**Os02g0232400 (Citrate synthase), Oryza sativa**

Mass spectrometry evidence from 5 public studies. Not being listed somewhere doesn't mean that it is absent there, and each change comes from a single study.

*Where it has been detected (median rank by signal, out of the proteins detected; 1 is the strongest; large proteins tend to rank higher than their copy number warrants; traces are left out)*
shoot [rank 930 of 4300 (1 study)]
shoot (Oryza sativa with Rhizoctonia solani) [rank 1000 of 4300 (1 study)]
seedling [rank 1100 of 4200 (1 study)]
cultured cells [rank 1300 of 1900 (1 study)]
leaf [rank 3400 of 8200 (2 studies, 2100 to 4700)]